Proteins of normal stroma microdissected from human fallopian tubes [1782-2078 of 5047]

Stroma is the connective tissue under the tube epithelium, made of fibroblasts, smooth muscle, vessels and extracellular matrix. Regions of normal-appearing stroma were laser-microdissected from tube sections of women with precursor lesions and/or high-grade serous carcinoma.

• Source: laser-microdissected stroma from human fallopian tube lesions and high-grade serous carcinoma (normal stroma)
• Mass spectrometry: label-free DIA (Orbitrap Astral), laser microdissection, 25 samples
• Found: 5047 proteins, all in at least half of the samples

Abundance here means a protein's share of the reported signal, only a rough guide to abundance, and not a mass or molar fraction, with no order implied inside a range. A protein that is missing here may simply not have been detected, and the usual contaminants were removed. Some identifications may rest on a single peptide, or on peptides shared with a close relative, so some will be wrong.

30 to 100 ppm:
gene name	protein
AASDHPPT	L-aminoadipate-semialdehyde dehydrogenase-phosphopantetheinyl transferase
ABCE1	ATP-binding cassette sub-family E member 1
ABHD10	Palmitoyl-protein thioesterase ABHD10, mitochondrial
ACADSB	Short/branched chain specific acyl-CoA dehydrogenase, mitochondrial
ACOT13	Acyl-coenzyme A thioesterase 13
ACSS3	Acyl-CoA synthetase short-chain family member 3, mitochondrial
ADGRE5	Adhesion G protein-coupled receptor E5
ADK	Adenosine kinase
AGA	N(4)-(beta-N-acetylglucosaminyl)-L-asparaginase
AIDA	Axin interactor, dorsalization-associated protein
ANO6	Anoctamin-6
APOBEC3D	DNA dC->dU-editing enzyme APOBEC-3D
APOL1	Apolipoprotein L1
AQR	RNA helicase aquarius
ARAP1	Arf-GAP with Rho-GAP domain, ANK repeat and PH domain-containing protein 1
ARFGAP2	ADP-ribosylation factor GTPase-activating protein 2
ARL2	ADP-ribosylation factor-like protein 2
ASL	Argininosuccinate lyase
ATG3	Ubiquitin-like-conjugating enzyme ATG3
ATP13A1	Endoplasmic reticulum transmembrane helix translocase
ATP5MK	ATP synthase F(0) complex subunit k, mitochondrial
ATP6V1E1	V-type proton ATPase subunit E 1
AUH	Methylglutaconyl-CoA hydratase, mitochondrial
AZU1	Azurocidin
BAG3	BAG family molecular chaperone regulator 3
BAX	Apoptosis regulator BAX
BPGM	Bisphosphoglycerate mutase
BPNT1	3'(2'),5'-bisphosphate nucleotidase 1
BTN3A3	Butyrophilin subfamily 3 member A3
C11orf68	UPF0696 protein C11orf68
C11orf98	Uncharacterized protein C11orf98
CACNA2D1	Voltage-dependent calcium channel subunit alpha-2/delta-1
CALB2	Calretinin
CAMKK2	Calcium/calmodulin-dependent protein kinase kinase 2
CARM1	Histone-arginine methyltransferase CARM1
CASK	Peripheral plasma membrane protein CASK
CBR4	3-oxoacyl-[acyl-carrier-protein] reductase
CC2D1A	Coiled-coil and C2 domain-containing protein 1A
CCDC22	Coiled-coil domain-containing protein 22
CCDC93	Coiled-coil domain-containing protein 93
CD74	HLA class II histocompatibility antigen gamma chain
CDC42BPB	Serine/threonine-protein kinase MRCK beta
CDC5L	Cell division cycle 5-like protein
CDH1	Cadherin-1
CFAP20	Cilia- and flagella-associated protein 20
CGGBP1	CGG triplet repeat-binding protein 1
CHERP	Calcium homeostasis endoplasmic reticulum protein
CLSTN1	Calsyntenin-1
CMTR1	Cap-specific mRNA (nucleoside-2'-O-)-methyltransferase 1
CNRIP1	CB1 cannabinoid receptor-interacting protein 1
COG5	Conserved oligomeric Golgi complex subunit 5
COL28A1	Collagen alpha-1(XXVIII) chain
COL7A1	Collagen alpha-1(VII) chain
COLGALT1	Procollagen galactosyltransferase 1
COPS8	COP9 signalosome complex subunit 8
CORO1B	Coronin-1B
CORO7	Coronin-7
COX7A1	Cytochrome c oxidase subunit 7A1, mitochondrial
CRTAC1	Cartilage acidic protein 1
CSNK2B	Casein kinase II subunit beta
CST3	Cystatin-C
CST6	Cystatin-M
CTPS2	CTP synthase 2
CUL4B	Cullin-4B
CYBB	NADPH oxidase 2
CYP1B1	Cytochrome P450 1B1
CYTH3	Cytohesin-3
DCTN3	Dynactin subunit 3
DDX19A	ATP-dependent RNA helicase DDX19A
DENND2B	DENN domain-containing protein 2B
DERA	Deoxyribose-phosphate aldolase
DIAPH2	Protein diaphanous homolog 2
DLD	Dihydrolipoyl dehydrogenase, mitochondrial
DPYD	Dihydropyrimidine dehydrogenase [NADP(+)]
DUSP23	Dual specificity protein phosphatase 23
DYNC1LI1	Cytoplasmic dynein 1 light intermediate chain 1
EEF1A2	Elongation factor 1-alpha 2
EIF4E	Eukaryotic translation initiation factor 4E
EPPK1	Epiplakin
EPS15	Epidermal growth factor receptor substrate 15
ERO1A	ERO1-like protein alpha
ETFA	Electron transfer flavoprotein subunit alpha, mitochondrial
FAH	Fumarylacetoacetase
FAHD2A	Oxaloacetate tautomerase FAHD2A, mitochondrial
FAT1	Protocadherin Fat 1
FHIP2A	FHF complex subunit HOOK interacting protein 2A
FRAS1	Extracellular matrix organizing protein FRAS1
GAK	Cyclin-G-associated kinase
GAMT	Guanidinoacetate N-methyltransferase
GBP1	Guanylate-binding protein 1
GCDH	Glutaryl-CoA dehydrogenase, mitochondrial
GHITM	Growth hormone-inducible transmembrane protein
GLYR1	Cytokine-like nuclear factor N-PAC
GOLGA4	Golgin subfamily A member 4
GOSR2	Golgi SNAP receptor complex member 2
GPD1L	Glycerol-3-phosphate dehydrogenase 1-like protein
GPR89A/GPR89B	Golgi pH regulator A
GPX4	Phospholipid hydroperoxide glutathione peroxidase GPX4
GRB2	Growth factor receptor-bound protein 2
GSDME	Gasdermin-E
GTF3C5	General transcription factor 3C polypeptide 5
HAL	Histidine ammonia-lyase
HEBP1	Heme-binding protein 1
HELB	DNA helicase B
HGS	Hepatocyte growth factor-regulated tyrosine kinase substrate
HLA-C	HLA class I histocompatibility antigen, C alpha chain
HSP90AB4P	Putative heat shock protein HSP 90-beta 4
HSPH1	Heat shock protein 105 kDa
IBA57	Iron-sulfur cluster assembly factor IBA57, mitochondrial
IGHG4	Immunoglobulin heavy constant gamma 4
IGLV3-25	Immunoglobulin lambda variable 3-25
IKBIP	Inhibitor of nuclear factor kappa-B kinase-interacting protein
IL4I1	L-amino-acid oxidase
ILKAP	Integrin-linked kinase-associated serine/threonine phosphatase 2C
INA	Alpha-internexin
INPP5D	Phosphatidylinositol 3,4,5-trisphosphate 5-phosphatase 1
ITGAV	Integrin alpha-V
ITSN1	Intersectin-1
JAM3	Junctional adhesion molecule C
JPT2	Jupiter microtubule associated homolog 2
KDSR	3-ketodihydrosphingosine reductase
KIF13B	Kinesin-like protein KIF13B
LMCD1	LIM and cysteine-rich domains protein 1
LNPEP	Leucyl-cystinyl aminopeptidase
LRRC40	Leucine-rich repeat-containing protein 40
LSS	Lanosterol synthase
LZIC	Protein LZIC
MACF1	Microtubule-actin cross-linking factor 1, isoforms 1/2/3/4/5
MACROD1	ADP-ribose glycohydrolase MACROD1
MAGED2	Melanoma-associated antigen D2
MDP1	Magnesium-dependent phosphatase 1
ME2	NAD-dependent malic enzyme, mitochondrial
MED17	Mediator of RNA polymerase II transcription subunit 17
MESD	LRP chaperone MESD
MIOS	GATOR2 complex protein MIOS
MMP14	Matrix metalloproteinase-14
MPG	DNA-3-methyladenine glycosylase
MSH6	DNA mismatch repair protein Msh6
MSI2	RNA-binding protein Musashi homolog 2
MTCH1	Mitochondrial carrier homolog 1
MYO18A	Unconventional myosin-XVIIIa
NAPRT	Nicotinate phosphoribosyltransferase
NCBP3	Nuclear cap-binding protein subunit 3
NCK1	SH2/SH3 adapter protein NCK1
NCK2	Cytoplasmic protein NCK2
NCLN	BOS complex subunit NCLN
NDUFA5	NADH dehydrogenase [ubiquinone] 1 alpha subcomplex subunit 5
NDUFB9	NADH dehydrogenase [ubiquinone] 1 beta subcomplex subunit 9
NEMF	Ribosome quality control complex subunit NEMF
NFIB	Nuclear factor 1 B-type
NHLRC2	NHL repeat-containing protein 2
NIF3L1	NIF3-like protein 1
NIT1	Deaminated glutathione amidase
NPEPL1	Probable aminopeptidase NPEPL1
NRBP1	Nuclear receptor-binding protein
NT5C	5'(3')-deoxyribonucleotidase, cytosolic type
NUP107	Nuclear pore complex protein Nup107
NUP153	Nuclear pore complex protein Nup153
NUP160	Nuclear pore complex protein Nup160
NUP214	Nuclear pore complex protein Nup214
NUP85	Nuclear pore complex protein Nup85
OGA	Protein O-GlcNAcase
OSBP	Oxysterol-binding protein 1
OXCT1	Succinyl-CoA:3-ketoacid coenzyme A transferase 1, mitochondrial
PACSIN2	Protein kinase C and casein kinase substrate in neurons protein 2
PAIP1	Polyadenylate-binding protein-interacting protein 1
PAK2	Serine/threonine-protein kinase PAK 2
PALS2	Protein PALS2
PANK4	4'-phosphopantetheine phosphatase
PAPLN	Papilin
PAXX	Protein PAXX
PBDC1	Protein PBDC1
PCBD1	Pterin-4-alpha-carbinolamine dehydratase
PDCD10	Programmed cell death protein 10
PDE6D	Retinal rod rhodopsin-sensitive cGMP 3',5'-cyclic phosphodiesterase subunit delta
PDLIM2	PDZ and LIM domain protein 2
PDLIM5	PDZ and LIM domain protein 5
PDPR	Pyruvate dehydrogenase phosphatase regulatory subunit, mitochondrial
PDS5B	Sister chromatid cohesion protein PDS5 homolog B
PFAS	Phosphoribosylformylglycinamidine synthase
PHYHD1	Phytanoyl-CoA dioxygenase domain-containing protein 1
PITPNA	Phosphatidylinositol transfer protein alpha isoform
PKN2	Serine/threonine-protein kinase N2
PKP2	Plakophilin-2
PLBD1	Phospholipase B-like 1
PLCG1	1-phosphatidylinositol 4,5-bisphosphate phosphodiesterase gamma-1
PLGRKT	Plasminogen receptor (KT)
PLOD3	Multifunctional procollagen lysine hydroxylase and glycosyltransferase LH3
PLTP	Phospholipid transfer protein
PLXDC2	Plexin domain-containing protein 2
PMPCA	Mitochondrial-processing peptidase subunit alpha
PMPCB	Mitochondrial-processing peptidase subunit beta
POGLUT3	Protein O-glucosyltransferase 3
POLDIP3	Polymerase delta-interacting protein 3
POLR2C	DNA-directed RNA polymerase II subunit RPB3
PPFIA1	Liprin-alpha-1
PPIL1	Peptidyl-prolyl cis-trans isomerase-like 1
PPP1R12B	Protein phosphatase 1 regulatory subunit 12B
PPP3R1	Calcineurin subunit B type 1
PPP6R3	Serine/threonine-protein phosphatase 6 regulatory subunit 3
PRKACA	cAMP-dependent protein kinase catalytic subunit alpha
PRPF40A	Pre-mRNA-processing factor 40 homolog A
PRPF6	Pre-mRNA-processing factor 6
PRRX1	Paired mesoderm homeobox protein 1
PSMB7	Proteasome subunit beta type-7
PSMC3	26S proteasome regulatory subunit 6A
PSMF1	Proteasome inhibitor PI31 subunit
PTK2	Focal adhesion kinase 1
PTPN6	Tyrosine-protein phosphatase non-receptor type 6
PUF60	Poly(U)-binding-splicing factor PUF60
QSOX1	Sulfhydryl oxidase 1
RAB34	Ras-related protein Rab-34
RAD50	DNA repair protein RAD50
RANBP2	E3 SUMO-protein ligase RanBP2
RANGAP1	Ran GTPase-activating protein 1
RAP2B	Ras-related protein Rap-2b
RBM10	RNA-binding protein 10
RDH14	Retinol dehydrogenase 14
RELA	Transcription factor p65
RFTN1	Raftlin
RHOT1	Mitochondrial Rho GTPase 1
RILPL1	RILP-like protein 1
RNF213	E3 ubiquitin-protein ligase RNF213
RNPS1	RNA-binding protein with serine-rich domain 1
RPL10	Large ribosomal subunit protein uL16
RPL23	Large ribosomal subunit protein uL14
RPS6KA3	Ribosomal protein S6 kinase alpha-3
RRAS2	Ras-related protein R-Ras2
RTRAF	RNA transcription, translation and transport factor protein
SAA4	Serum amyloid A-4 protein
SCAMP4	Secretory carrier-associated membrane protein 4
SEPHS1	Selenide, water dikinase 1
SH3BGRL3	SH3 domain-binding glutamic acid-rich-like protein 3
SH3KBP1	SH3 domain-containing kinase-binding protein 1
SHFL	Shiftless antiviral inhibitor of ribosomal frameshifting protein
SLC25A44	Solute carrier family 25 member 44
SLC27A6	Long-chain fatty acid transport protein 6
SMAP2	Stromal membrane-associated protein 2
SNRPB2	U2 small nuclear ribonucleoprotein B''
SNW1	SNW domain-containing protein 1
SNX12	Sorting nexin-12
SNX6	Sorting nexin-6
SPAG9	C-Jun-amino-terminal kinase-interacting protein 4
SPARCL1	SPARC-like protein 1
SPCS2	Signal peptidase complex subunit 2
SPCS3	Signal peptidase complex subunit 3
SPTLC1	Serine palmitoyltransferase 1
SRM	Spermidine synthase
SRP68	Signal recognition particle subunit SRP68
SRSF10/SRSF12	Serine/arginine-rich splicing factor 10
SRSF5	Serine/arginine-rich splicing factor 5
STAG1	Cohesin subunit SA-1
STAG2	Cohesin subunit SA-2
STAM2	Signal transducing adapter molecule 2
STARD10	START domain-containing protein 10
STK24	Serine/threonine-protein kinase 24
STK4	Serine/threonine-protein kinase 4
STRN3	Striatin-3
STXBP3	Syntaxin-binding protein 3
SUPT6H	Transcription elongation factor SPT6
SUSD2	Sushi domain-containing protein 2
SWAP70	Switch-associated protein 70
TAP1	Antigen peptide transporter 1
TBC1D22A	TBC1 domain family member 22A
TBC1D4	TBC1 domain family member 4
TCOF1	Treacle protein
TECR	Very-long-chain enoyl-CoA reductase
THEM6	Protein THEM6
THUMPD1	THUMP domain-containing protein 1
THYN1	Thymocyte nuclear protein 1
TIMM9	Mitochondrial import inner membrane translocase subunit Tim9
TK2	Thymidine kinase 2, mitochondrial
TM7SF2	Delta(14)-sterol reductase TM7SF2
TM9SF2	Transmembrane 9 superfamily member 2
TMED2	Transmembrane emp24 domain-containing protein 2
TMEM192	Transmembrane protein 192
TMEM231	Transmembrane protein 231
TNPO3	Transportin-3
TOMM40	Mitochondrial import receptor subunit TOM40 homolog
TOMM6	Mitochondrial import receptor subunit TOM6 homolog
TP53BP1	TP53-binding protein 1
TPSB2/TPSAB1	Tryptase beta-2
TRIM3	Tripartite motif-containing protein 3
TRIP6	Thyroid receptor-interacting protein 6
TSG101	Tumor susceptibility gene 101 protein
TTC1	Tetratricopeptide repeat protein 1
TWF2	Twinfilin-2
UBLCP1	Ubiquitin-like domain-containing CTD phosphatase 1
UBXN6	UBX domain-containing protein 6
VAC14	Protein VAC14 homolog
VASN	Vasorin
VPS16	Vacuolar protein sorting-associated protein 16 homolog
VPS18	Vacuolar protein sorting-associated protein 18 homolog
WDR91	WD repeat-containing protein 91
WLS	Protein wntless homolog
XPOT	Exportin-T
ZAP70	Tyrosine-protein kinase ZAP-70